csrp2.L (Cysteine and Glycine rich protein 2 L homeolog isoform X1), Xenopus laevis

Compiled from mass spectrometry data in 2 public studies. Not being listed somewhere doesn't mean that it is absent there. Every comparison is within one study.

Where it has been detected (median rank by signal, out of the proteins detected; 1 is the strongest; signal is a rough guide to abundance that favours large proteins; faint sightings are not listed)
- oocytes; no. 1100 of 5100 (1 study)

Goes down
- dexamethasone (48 h) vs not induced — Xenopus laevis A6-MCI kidney epithelial cells (inducible Multicilin) — 1.8x (n=3)
- dexamethasone (72 h) vs not induced — Xenopus laevis A6-MCI kidney epithelial cells (inducible Multicilin) — 1.7x (n=3)